# SUPT5H, Transcription elongation factor SPT5 in Sus scrofa [A0A5G2QYQ2]

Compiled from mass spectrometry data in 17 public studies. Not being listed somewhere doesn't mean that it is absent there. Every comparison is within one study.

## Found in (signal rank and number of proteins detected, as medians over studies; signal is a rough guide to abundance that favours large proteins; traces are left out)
- right ventricle  rank 1100 of 5000 (1 study)
- peripheral blood mononuclear cells  rank 860 of 2800 (1 study)
- left ventricle  rank 1300 of 5000 (1 study)
- granulosa cells  rank 1100 of 3700 (2 studies, 810 to 1400)
- left atrium  rank 1300 of 5200 (1 study)
- endometrium  rank 1400 of 5100 (1 study)
- right atrium  rank 1400 of 5200 (1 study)
- airway leukocytes  rank 1200 of 2400 (1 study)
- pancreas  rank 2000 of 6500 (2 studies)
- anterior pituitary cells  rank 2000 of 6400 (1 study)
- lung lower lobe  rank 1600 of 3200 (1 study)
- lung upper lobe  rank 1600 of 2900 (1 study)
- breast  rank 1400 of 2200 (1 study)
- lung  rank 2000 of 4200 (2 studies, 1400 to 2700)
- duodenum  rank 1900 of 3500 (1 study)
- ileum  rank 1900 of 3300 (1 study)
- lung  rank 2400 of 4600 (1 study)
- jejunum  rank 2100 of 3500 (1 study)
- pancreatic ductal organoids  rank 3500 of 8300 (1 study)
- liver  rank 2900 of 5600 (1 study)
- longissimus dorsi muscle  rank 3300 of 5100 (1 study)

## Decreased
- longissimus dorsi muscle of large-body Lijiang pigs; 6 months vs 0 months old, large-body Lijiang pigs: 1.6-fold (n=3)